== Cavia porcellus SEC22B (Uncharacterized protein) ==

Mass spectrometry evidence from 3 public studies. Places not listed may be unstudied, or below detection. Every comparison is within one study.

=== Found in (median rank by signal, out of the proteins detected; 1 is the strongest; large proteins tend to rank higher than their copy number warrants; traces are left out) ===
  cochlea: rank 590 of 1300 (1 study)
  sclera: rank 1400 of 6100 (1 study)
  retina: rank 1800 of 6600 (1 study)
  choroid: rank 1800 of 6700 (1 study)

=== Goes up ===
  aortic constriction plus isoproterenol heart failure vs sham control — left ventricle free wall of guinea pig hearts — 1.3x (n=4)

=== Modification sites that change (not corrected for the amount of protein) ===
  S137 phosphorylation (XP_003479325.1): aortic constriction plus isoproterenol heart failure vs sham control — left ventricle free wall of guinea pig hearts — 1.7x higher (n=4)
  S137 phosphorylation (XP_003479325.1): SB p38 inhibitor treatment vs no inhibitor, both in aortic constriction plus isoproterenol heart failure — left ventricle free wall of guinea pig hearts — 1.8x lower (n=4)